Escherichia coli mraY – Phospho-N-acetylmuramoyl-pentapeptide-transferase

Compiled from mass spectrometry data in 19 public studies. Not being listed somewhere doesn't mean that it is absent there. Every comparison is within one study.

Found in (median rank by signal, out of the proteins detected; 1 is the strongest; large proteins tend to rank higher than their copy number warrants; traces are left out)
cultured cells; rank 1100 of 2200 (12 studies, middle half 920 to 1300)
biofilm; rank 1400 of 2400 (1 study)
cultured cells (Escherichia coli with Escherichia phage hildybeyeler); rank 1600 of 2400 (1 study)

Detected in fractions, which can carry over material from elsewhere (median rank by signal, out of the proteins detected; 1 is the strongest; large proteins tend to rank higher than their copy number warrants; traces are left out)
cultured cells, membrane vesicles, gradient fraction 4; rank 300 of 2000 (1 study)
cultured cells, membrane vesicles, gradient fraction 5; rank 370 of 2000 (1 study)
cultured cells, membrane vesicles, gradient fraction 3; rank 370 of 1600 (1 study)
cultured cells, membrane vesicles, gradient fraction 6; rank 450 of 2000 (1 study)
cultured cells, membranes; rank 440 of 1600 (2 studies, 360 to 510)
cultured cells, membrane vesicles, gradient fraction 7; rank 560 of 2000 (1 study)
cultured cells, protein aggregates; rank 640 of 2400 (1 study)

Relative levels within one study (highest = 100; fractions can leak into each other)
fractions of cultured cells: membrane vesicles, gradient fraction 4 100, membrane vesicles, gradient fraction 5 77, membrane vesicles, gradient fraction 3 76, membrane vesicles, gradient fraction 6 59, down to membrane vesicles 28
fractions of cultured cells: Tris/Triton X-100-soluble fraction 100, Tris/SDS-soluble fraction 42

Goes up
Escherichia coli K-12 MG1655 cells grown in Gutnick minimal medium and nitrogen-starved for 24 h | sdsR deletion vs wild type | 1.4× (n=3)
Escherichia coli K-12 MG1655 cultures | lon E240K suppressor vs rnpA49 parent, both at 30 C | 1.4× (n=2)
Escherichia coli K-12 MG1655 cultures | 5x rnpA49 amplification vs rnpA49 parent, both at 30 C | 1.5× (n=2)
Escherichia coli K-12 MG1655 cultures | 5x rnpA49 amplification vs rnpA49 parent, both at 40 C | 1.6× (n=2)

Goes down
Escherichia coli ATCC 25922 grown to early stationary phase in Mueller-Hinton broth | nitroxoline-resistant mutant M7 vs wild type | 1.6× (n=4)

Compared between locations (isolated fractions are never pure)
Escherichia coli K-12 MG1655 cells grown in LB to early stationary phase | Tris/Triton X-100-soluble fraction vs Tris-soluble fraction | quantified only in Triton-soluble (n=3)